# MRPS18C, Uncharacterized protein in Gallus gallus

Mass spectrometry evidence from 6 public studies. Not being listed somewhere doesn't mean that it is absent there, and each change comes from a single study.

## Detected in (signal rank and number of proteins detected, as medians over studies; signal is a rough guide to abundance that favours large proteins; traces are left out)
chondrogenic micromass culture	rank 2300 of 5900 (1 study)
midbrain	rank 2800 of 5800 (1 study)
liver	rank 2800 of 5300 (1 study)
DT40 cells	rank 3200 of 5100 (2 studies, 2800 to 3700)

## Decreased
day 15 vs day 1 of chondrogenic culture, in chondrogenic micromass cultures from chicken embryonic limb bud chondroprogenitor cells: 2x (n=3)

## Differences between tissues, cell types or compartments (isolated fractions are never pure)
migrasomes (trypsin) vs cell body, in Gallus gallus embryo cells: 1.4x higher (n=2)